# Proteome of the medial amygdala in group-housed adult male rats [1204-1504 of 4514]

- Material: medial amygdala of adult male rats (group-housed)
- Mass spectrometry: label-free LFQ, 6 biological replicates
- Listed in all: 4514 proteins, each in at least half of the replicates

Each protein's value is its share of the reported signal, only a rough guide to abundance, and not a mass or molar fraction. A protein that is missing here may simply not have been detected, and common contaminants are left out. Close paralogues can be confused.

1204. ATP synthase F(0) complex subunit e, mitochondrial (Atp5me) | 96 ppm
1205. Glycogen synthase kinase-3 alpha (Gsk3a) | 96 ppm
1206. Ubiquitin protein ligase E3 component n-recognin 4 (Ubr4) | 96 ppm
1207. Histidine--tRNA ligase, cytoplasmic (Hars1) | 96 ppm
1208. RAB, member RAS oncogene family-like 6 (Rabl6) | 95 ppm
1209. Proteasome subunit beta type-6 (Psmb6) | 95 ppm
1210. Brain enriched myelin associated protein 1 (Bcas1) | 95 ppm
1211. Tenascin (Tnc) | 95 ppm
1212. Pyridoxine-5'-phosphate oxidase (Pnpo) | 95 ppm
1213. Glutamate decarboxylase 1 (Gad1) | 95 ppm
1214. Sorting nexin 4 (Snx4) | 95 ppm
1215. Proto-oncogene tyrosine-protein kinase Src (Src) | 95 ppm
1216. Gamma-aminobutyric acid type B receptor subunit 2 (Gabbr2) | 95 ppm
1217. Kelch repeat and BTB domain containing 11 (Kbtbd11) | 94 ppm
1218. Ras-related protein Rap-2b (Rap2b) | 94 ppm
1219. Neuroligin-3 (Nlgn3) | 94 ppm
1220. Small ribosomal subunit protein eS28 (Rps28) | 94 ppm
1221. Triple functional domain protein (Trio) | 94 ppm
1222. Eukaryotic translation initiation factor 2 subunit 1 (Eif2s1) | 94 ppm
1223. Vesicle-trafficking protein SEC22b (Sec22b) | 93 ppm
1224. Heterogeneous nuclear ribonucleoprotein H (Hnrnph1) | 93 ppm
1225. Methionine--tRNA ligase, cytoplasmic (Mars1) | 93 ppm
1226. Glutamate--cysteine ligase catalytic subunit (Gclc) | 93 ppm
1227. Regulating synaptic membrane exocytosis 1 (Rims1) | 93 ppm
1228. 60S ribosomal protein L21 (LOC100360604) | 93 ppm
1229. Vacuolar protein sorting-associated protein 45 (Vps45) | 93 ppm
1230. Ubap2l | 93 ppm
1231. Glutathione reductase (Gsr) | 93 ppm
1232. Elongin-C (Eloc) | 92 ppm
1233. Carnitine O-acetyltransferase (Crat) | 92 ppm
1234. Acylglycerol kinase, mitochondrial (Agk) | 92 ppm
1235. Metabotropic glutamate receptor 5 (Grm5) | 92 ppm
1236. Lingo1 | 92 ppm
1237. F-actin-capping protein subunit alpha-1 (Capza1) | 92 ppm
1238. Glycylpeptide N-tetradecanoyltransferase 1 (Nmt1) | 92 ppm
1239. A0A0G2JUX5 | 92 ppm
1240. Talin 1 (Tln1) | 92 ppm
1241. Outer kinetochore KNL1 complex subunit ZWINT (Zwint) | 92 ppm
1242. Actin-binding LIM protein 2 (Ablim2) | 92 ppm
1243. Methylcrotonoyl-CoA carboxylase subunit alpha, mitochondrial (Mccc1) | 91 ppm
1244. NADP-dependent malic enzyme (Me1) | 91 ppm
1245. ATPase family AAA domain-containing protein 3A (Atad3a) | 91 ppm
1246. Succinyl-CoA ligase subunit beta (Suclg2) | 91 ppm
1247. [Pyruvate dehydrogenase (acetyl-transferring)] kinase isozyme 2, mitochondrial (Pdk2) | 91 ppm
1248. Galectin (Lgalsl) | 91 ppm
1249. Small ribosomal subunit protein uS11 (Rps14) | 91 ppm
1250. S-adenosylmethionine synthase isoform type-2 (Mat2a) | 91 ppm
1251. Mitochondrial Rho GTPase (Rhot1) | 91 ppm
1252. WD repeat-containing protein 44 (Wdr44) | 91 ppm
1253. CD9 antigen (Cd9) | 91 ppm
1254. Hepatoma-derived growth factor (Hdgf) | 91 ppm
1255. Polybromo 1 (Pbrm1) | 91 ppm, detected in 4 of 6
1256. Cytoplasmic dynein 1 intermediate chain 1 (Dync1i1) | 90 ppm
1257. Peptidyl-prolyl cis-trans isomerase (Fkbp2) | 90 ppm
1258. Small ribosomal subunit protein uS8 (Rps15a) | 90 ppm
1259. Interleukin enhancer-binding factor 2 (Ilf2) | 90 ppm
1260. 26S proteasome non-ATPase regulatory subunit 12 (Psmd12) | 90 ppm
1261. Vigilin (Hdlbp) | 90 ppm
1262. Small ribosomal subunit protein eS25 (Rps25) | 90 ppm
1263. GMP synthase [glutamine-hydrolyzing] (Gmps) | 89 ppm
1264. Connector enhancer of kinase suppressor of ras 2 (Cnksr2) | 89 ppm
1265. Cullin-1 (Cul1) | 89 ppm
1266. E3 ubiquitin-protein ligase CHIP (Stub1) | 89 ppm
1267. NADH dehydrogenase [ubiquinone] 1 alpha subcomplex subunit 7 (Ndufa7) | 89 ppm
1268. Calcium/calmodulin-dependent protein kinase kinase 1 (Camkk1) | 88 ppm
1269. Cell cycle and apoptosis regulator 2 (Ccar2) | 88 ppm
1270. Gamma-aminobutyric acid receptor-associated protein-like 2 (Gabarapl2) | 88 ppm
1271. Histone H2A.Z (H2az1) | 88 ppm
1272. MAP7 domain-containing protein 2 (Map7d2) | 88 ppm
1273. Protein O-GlcNAcase (Oga) | 88 ppm
1274. Golgin B1 (Golgb1) | 88 ppm
1275. Large ribosomal subunit protein uL14 (Rpl23) | 87 ppm
1276. Copine-4 (Cpne4) | 87 ppm
1277. Metabotropic glutamate receptor 3 (Grm3) | 87 ppm
1278. SH3 domain-binding glutamic acid-rich-like protein 3 (Sh3bgrl3) | 87 ppm
1279. Small ribosomal subunit protein eS27 (Rps27) | 87 ppm
1280. Calumenin (Calu) | 87 ppm
1281. WD repeat and FYVE domain-containing protein 1 (Wdfy1) | 87 ppm
1282. Exocyst complex component 4 (Exoc4) | 87 ppm
1283. RGD1563325 protein (Tmem263) | 87 ppm
1284. Large ribosomal subunit protein eL22 (Rpl22) | 87 ppm
1285. Ubiquitin-like modifier-activating enzyme 6 (Uba6) | 87 ppm
1286. Acidic leucine-rich nuclear phosphoprotein 32 family member A (Anp32a) | 86 ppm
1287. Guanylate cyclase soluble subunit beta-1 (Gucy1b1) | 86 ppm
1288. Smap2 protein (Smap2) | 86 ppm
1289. Delta-1-pyrroline-5-carboxylate dehydrogenase, mitochondrial (Aldh4a1) | 86 ppm
1290. Large ribosomal subunit protein uL16 (Rpl10) | 86 ppm
1291. Voltage-dependent calcium channel gamma-8 subunit (Cacng8) | 86 ppm
1292. RNA helicase (Eif4a1) | 86 ppm
1293. Palm2 | 86 ppm
1294. Histone H1.0 (H1-0) | 86 ppm
1295. Eukaryotic translation initiation factor 3 subunit C (Eif3c) | 86 ppm
1296. Methylthioribose-1-phosphate isomerase (Mri1) | 85 ppm
1297. Methanethiol oxidase (Selenbp1) | 85 ppm
1298. Dual specificity mitogen-activated protein kinase kinase 4 (Map2k4) | 85 ppm
1299. Amino acid transporter (Slc1a4) | 85 ppm
1300. Voltage-dependent calcium channel subunit alpha-2/delta-2 (Cacna2d2) | 85 ppm
1301. Caprin-1 (Caprin1) | 85 ppm
1302. Tripartite motif-containing protein 3 (Trim3) | 85 ppm
1303. G1 to S phase transition 1 (Gspt1) | 85 ppm
1304. Xaa-Pro aminopeptidase 1 (Xpnpep1) | 85 ppm
1305. C2cd4c | 85 ppm
1306. Mitogen-activated protein kinase 15 (Mapk15) | 85 ppm
1307. Far upstream element-binding protein 1 (Fubp1) | 84 ppm
1308. Clusterin (Clu) | 84 ppm
1309. Protein phosphatase 1 regulatory subunit 12A (Ppp1r12a) | 84 ppm
1310. Reticulocalbin-1 (Rcn1) | 83 ppm
1311. Small ribosomal subunit protein eS7 (Rps7) | 83 ppm
1312. Protein kinase C alpha type (Prkca) | 83 ppm
1313. Chromobox 3 (Cbx3) | 83 ppm
1314. ELAV-like protein 4 (Elavl4) | 83 ppm
1315. Adenylosuccinate synthetase isozyme 2 (Adss) | 83 ppm
1316. Transgelin (Tagln) | 83 ppm
1317. COP9 signalosome complex subunit 6 (Cops6) | 83 ppm
1318. Coatomer subunit beta (Copb1) | 83 ppm
1319. Elongator complex protein 2 (Elp2) | 82 ppm
1320. Coronin (Coro2b) | 82 ppm
1321. Serine/threonine-protein kinase MARK2 (Mark2) | 82 ppm
1322. Golgi apparatus protein 1 (Glg1) | 82 ppm
1323. Gamma-aminobutyric acid receptor subunit alpha-1 (Gabra1) | 82 ppm
1324. Ras-related protein Rab-3B (Rab3b) | 82 ppm
1325. Guanine nucleotide-binding protein subunit alpha-13 (Gna13) | 82 ppm
1326. Threonine--tRNA ligase 1, cytoplasmic (Tars1) | 82 ppm
1327. SH3 domain-containing kinase-binding protein 1 (Sh3kbp1) | 82 ppm
1328. Alpha-2-macroglobulin receptor-associated protein (Lrpap1) | 82 ppm
1329. Ataxin-10 (Atxn10) | 82 ppm
1330. Xaa-Pro dipeptidase (Pepd) | 82 ppm
1331. Phospholipid hydroperoxide glutathione peroxidase (Gpx4) | 81 ppm
1332. Solute carrier family 12 member 2 (Slc12a2) | 81 ppm
1333. Ankyrin repeat and sterile alpha motif domain-containing protein 1B (Anks1b) | 81 ppm
1334. WD repeat domain 13 (Wdr13) | 81 ppm
1335. Rho guanine nucleotide exchange factor 2 (Arhgef2) | 81 ppm
1336. Coronin-1B (Coro1b) | 81 ppm
1337. Rab GTPase-binding effector protein 1 (Rabep1) | 81 ppm
1338. RAB GTPase activating protein 1 (Rabgap1) | 81 ppm
1339. Dematin actin binding protein (Dmtn) | 81 ppm
1340. BAI1-associated protein 3 (Baiap3) | 81 ppm
1341. small monomeric GTPase (Sar1a) | 80 ppm
1342. C-Jun-amino-terminal kinase-interacting protein 3 (Mapk8ip3) | 80 ppm
1343. Mitochondrial fission factor (Mff) | 80 ppm
1344. Hydroxymethylglutaryl-CoA synthase, cytoplasmic (Hmgcs1) | 80 ppm
1345. Protein disulfide-isomerase A4 (Pdia4) | 80 ppm
1346. Katanin p60 ATPase-containing subunit A-like 2 (Katnal2) | 80 ppm
1347. Neuroligin-2 (Nlgn2) | 80 ppm
1348. Glutaredoxin-1 (Glrx) | 80 ppm
1349. Protein SCAI (Scai) | 80 ppm
1350. Solute carrier family 7, member 14 (Slc7a14) | 79 ppm
1351. SERPINE1 mRNA-binding protein 1 (Serbp1) | 79 ppm
1352. Protein arginine N-methyltransferase 5 (Prmt5) | 79 ppm
1353. Acyl-coenzyme A thioesterase MBLAC2 (Mblac2) | 79 ppm
1354. Dynein light chain roadblock-type 1 (Dynlrb1) | 79 ppm
1355. Serine/threonine-protein kinase BRSK1 (Brsk1) | 79 ppm
1356. Leucine--tRNA ligase, cytoplasmic (Lars1) | 79 ppm
1357. Mitochondrial carnitine/acylcarnitine carrier protein (Slc25a20) | 79 ppm
1358. NADH dehydrogenase [ubiquinone] 1 beta subcomplex subunit 3 (Ndufb3l1) | 78 ppm
1359. Cysteine--tRNA ligase, cytoplasmic (Cars1) | 78 ppm
1360. CDGSH iron sulfur domain 2 (Cisd2) | 78 ppm
1361. Large ribosomal subunit protein uL24 (Rpl26) | 78 ppm
1362. Transferrin receptor protein 1 (Tfrc) | 78 ppm
1363. Complement C3 (C3) | 78 ppm
1364. Phospholipase A-2-activating protein (Plaa) | 78 ppm
1365. Kinesin-1 heavy chain (Kif5b) | 78 ppm
1366. small monomeric GTPase (Rab9b) | 78 ppm
1367. Protein phosphatase 1H (Ppm1h) | 78 ppm
1368. Membrane-associated guanylate kinase, WW and PDZ domain-containing protein 1 (Magi1) | 78 ppm
1369. Serine/threonine-protein kinase MARK1 (Mark1) | 78 ppm
1370. Calmodulin regulator protein PCP4 (Pcp4) | 77 ppm
1371. Neuronal membrane glycoprotein M6-b (Gpm6b) | 77 ppm
1372. Ethe1 | 77 ppm
1373. Copper transport protein ATOX1 (Atox1) | 77 ppm
1374. Ubiquilin 1 (Ubqln1) | 77 ppm
1375. Serine/threonine-protein kinase DCLK2 (Dclk2) | 77 ppm
1376. Major prion protein (Prnp) | 77 ppm
1377. Aminoacyl tRNA synthetase complex-interacting multifunctional protein 1 (Aimp1) | 77 ppm
1378. Collagen alpha-1(I) chain (Col1a1) | 76 ppm
1379. NADPH--cytochrome P450 reductase (Por) | 76 ppm
1380. Heterogeneous nuclear ribonucleoprotein A/B (Hnrnpab) | 76 ppm
1381. Voltage-gated potassium channel subunit beta-2 (Kcnab2) | 76 ppm
1382. Methylcrotonoyl-CoA carboxylase beta chain, mitochondrial (Mccc2) | 76 ppm
1383. Vesicle trafficking 1 (Vta1) | 76 ppm
1384. Neurotrimin (Ntm) | 76 ppm
1385. Syntaphilin (Snph) | 76 ppm
1386. Large ribosomal subunit protein eL38 (Rpl38) | 76 ppm
1387. Elongator complex protein 3 (Elp3) | 76 ppm
1388. Glutathione hydrolase 7 (Ggt7) | 76 ppm
1389. Syntaxin-7 (Stx7) | 76 ppm
1390. 5'-3' exonuclease PLD3 (Pld3) | 76 ppm
1391. NAD(P)H-hydrate epimerase (Naxe) | 76 ppm
1392. Proline-rich transmembrane protein 2 (Prrt2) | 76 ppm
1393. Tricarboxylate transport protein, mitochondrial (Slc25a1) | 76 ppm
1394. Apoptosis-inducing factor 1, mitochondrial (Aifm1) | 75 ppm
1395. Enoyl-CoA delta isomerase 1, mitochondrial (Eci1) | 75 ppm
1396. Neuronal pentraxin-1 (Nptx1) | 75 ppm
1397. Histone H1.5 (H1-5) | 75 ppm
1398. Exocyst complex component 7 (Exoc7) | 75 ppm
1399. protein-ribulosamine 3-kinase (Fn3krp) | 75 ppm
1400. RCG52996, isoform CRA_a (Tfg) | 75 ppm
1401. Striatin-3 (Strn3) | 75 ppm
1402. Small ribosomal subunit protein eS17 (Rps17) | 75 ppm
1403. Voltage-dependent L-type calcium channel subunit beta-1 (Cacnb1) | 75 ppm
1404. Paraspeckle component 1 (Pspc1) | 75 ppm
1405. 3-phosphoinositide-dependent protein kinase 1 (Pdpk1) | 75 ppm
1406. Pyridoxal phosphate homeostasis protein (Plpbp) | 74 ppm
1407. Calcium binding protein 39 (Cab39) | 74 ppm
1408. Diacylglycerol kinase beta (Dgkb) | 74 ppm
1409. Guanine nucleotide-binding protein-like 1 (Gnl1) | 74 ppm
1410. Thioredoxin reductase 1, cytoplasmic (Txnrd1) | 74 ppm
1411. Mitochondrial import inner membrane translocase subunit Tim9 (Timm9) | 74 ppm
1412. Ntm | 74 ppm
1413. Mitogen-activated protein kinase 10 (Mapk10) | 73 ppm
1414. Toll-interacting protein (Tollip) | 73 ppm
1415. Mammalian ependymin-related protein 1 (Epdr1) | 73 ppm
1416. Prolyl endopeptidase (Prep) | 73 ppm
1417. Outer mitochondrial transmembrane helix translocase (Atad1) | 73 ppm
1418. RAP1 GTPase activating protein 2 (Rap1gap2) | 73 ppm
1419. Glycerol kinase (Gk) | 72 ppm
1420. Protein kinase C and casein kinase substrate in neurons 2 protein (Pacsin2) | 72 ppm
1421. Spermidine synthase (Srm) | 72 ppm
1422. Exocyst complex component 2 (Exoc2) | 72 ppm
1423. Adenosine kinase (Adk) | 72 ppm
1424. Ubiquitin carboxyl-terminal hydrolase isozyme L3 (Uchl3) | 72 ppm
1425. Nuclear transport factor 2 (Nutf2) | 72 ppm
1426. Catalase (Cat) | 72 ppm
1427. Rab3 GTPase-activating protein catalytic subunit (Rab3gap1) | 71 ppm
1428. Large proline-rich protein BAG6 (Bag6) | 71 ppm
1429. MICOS complex subunit (Apoo) | 71 ppm
1430. Eukaryotic translation initiation factor 3 subunit F (Eif3f) | 71 ppm
1431. Glycerol-3-phosphate phosphatase (Pgp) | 71 ppm
1432. 26S proteasome non-ATPase regulatory subunit 5 (Psmd5) | 71 ppm
1433. CXXC motif containing zinc binding protein (Czib) | 71 ppm
1434. Large ribosomal subunit protein eL33 (Rpl35a) | 71 ppm
1435. RAN GTPase activating protein 1 (Rangap1) | 71 ppm
1436. WW domain-binding protein 2 (Wbp2) | 71 ppm
1437. Phosphatase and actin regulator 1 (Phactr1) | 71 ppm
1438. Centrosomal protein of 295 kDa (Cep295) | 70 ppm
1439. 26S proteasome non-ATPase regulatory subunit 6 (Psmd6) | 70 ppm
1440. Jupiter microtubule associated homolog 1 (Jpt1) | 70 ppm
1441. Cyclin-G-associated kinase (Gak) | 70 ppm
1442. Microtubule-associated protein 1S (Map1s) | 70 ppm
1443. Lysosome-associated membrane glycoprotein 1 (Lamp1) | 70 ppm
1444. Family with sequence similarity 120 member A (Fam120a) | 70 ppm
1445. Potassium voltage-gated channel subfamily A member 2 (Kcna2) | 70 ppm
1446. Pre-mRNA-processing-splicing factor 8 (Prpf8) | 70 ppm
1447. GTP:AMP phosphotransferase AK3, mitochondrial (Ak3) | 70 ppm
1448. Beta-1-syntrophin (Sntb1) | 70 ppm
1449. CAP-Gly domain-containing linker protein 1 (Clip1) | 70 ppm
1450. MICOS complex subunit Mic25 (Chchd6) | 70 ppm
1451. GRIP and coiled-coil domain-containing protein 2 (Gcc2) | 70 ppm
1452. Ras-related protein Rab-6A (Rab6a) | 70 ppm
1453. cAMP-dependent protein kinase catalytic subunit alpha (Prkaca) | 70 ppm
1454. Serine/arginine-rich splicing factor 5 (Srsf5) | 70 ppm
1455. Adipocyte plasma membrane-associated protein (Apmap) | 70 ppm
1456. Tmem65 | 70 ppm
1457. Nucleobindin-1 (Nucb1) | 70 ppm
1458. Amyloid-beta A4 precursor protein-binding family A member 1 (Apba1) | 69 ppm
1459. Phosphatidylserine lipase ABHD16A (Abhd16a) | 69 ppm
1460. Eukaryotic translation initiation factor 3 subunit D (Eif3d) | 69 ppm
1461. Proteasome subunit beta type-7 (Psmb7) | 69 ppm
1462. NEDD8-activating enzyme E1 regulatory subunit (Nae1) | 69 ppm
1463. Voltage-dependent N-type calcium channel subunit alpha-1B (Cacna1b) | 69 ppm
1464. Serine/threonine-protein phosphatase PP1-beta catalytic subunit (Ppp1cb) | 69 ppm
1465. ADP-ribosylation factor 6 (Arf6) | 69 ppm
1466. U5 small nuclear ribonucleoprotein 200 kDa helicase (Snrnp200) | 69 ppm
1467. Trifunctional purine biosynthetic protein adenosine-3 (Gart) | 69 ppm
1468. Glutathione S-transferase alpha-3 (Gsta3/Gsta5) | 69 ppm
1469. Low molecular weight phosphotyrosine protein phosphatase (Acp1) | 69 ppm
1470. Calcium dependent secretion activator 2 (Cadps2) | 69 ppm
1471. Na(+)/H(+) exchange regulatory cofactor NHE-RF1 (Nherf1) | 69 ppm
1472. ADP-ribosylation factor-like protein 6 (Arl6) | 69 ppm
1473. GTP-binding protein Rheb (Rheb) | 69 ppm
1474. Malic enzyme (Me2) | 69 ppm
1475. Small ribosomal subunit protein uS19 (Rps15) | 68 ppm
1476. NADH dehydrogenase [ubiquinone] 1 alpha subcomplex subunit 2 (Ndufa2) | 68 ppm
1477. Secretory carrier-associated membrane protein (Scamp3) | 68 ppm
1478. Lethal(2) giant larvae protein homolog 1 (Llgl1) | 68 ppm
1479. Protein CDV3 homolog (Cdv3) | 68 ppm
1480. SUMO-activating enzyme subunit 2 (Uba2) | 68 ppm
1481. Protein deacetylase HDAC6 (Hdac6) | 68 ppm
1482. Nectin-1 (Nectin1) | 68 ppm
1483. Core histone macro-H2A (H2afy2) | 68 ppm
1484. Ubiquitin-conjugating enzyme E2 D3 (Ube2d3) | 67 ppm
1485. GTPase activating protein and VPS9 domains 1 (Gapvd1) | 67 ppm
1486. Glypican 4 (Gpc4) | 67 ppm
1487. Bifunctional phosphoribosylaminoimidazole carboxylase/phosphoribosylaminoimidazole succinocarboxamide synthetase (Paics) | 67 ppm
1488. Small ubiquitin-related modifier 2 (Sumo2/Sumo3) | 67 ppm
1489. Disco-interacting protein 2 homolog B (Dip2b) | 67 ppm
1490. Guanylate kinase (Guk1) | 67 ppm
1491. CREB-regulated transcription coactivator 1 (Crtc1) | 67 ppm
1492. Efr3b | 67 ppm
1493. Acylamino-acid-releasing enzyme (Apeh) | 67 ppm
1494. Delta(3,5)-Delta(2,4)-dienoyl-CoA isomerase, mitochondrial (Ech1) | 67 ppm
1495. Actin-related protein 2/3 complex subunit 3 (Arpc3) | 67 ppm
1496. Catenin delta 1 (Ctnnd1) | 67 ppm
1497. Proteasome activator complex subunit 1 (Psme1) | 67 ppm
1498. Cyclin-dependent kinase 5 (Cdk5) | 66 ppm
1499. Snrnp70 | 66 ppm
1500. Splicing factor U2AF subunit (U2af2) | 66 ppm
1501. Protein enabled homolog (Enah) | 66 ppm
1502. Lupus La protein homolog (Ssb) | 66 ppm
1503. Tumor protein D54 (Tpd52l2) | 66 ppm
1504. Fibrinogen alpha chain (Fga) | 66 ppm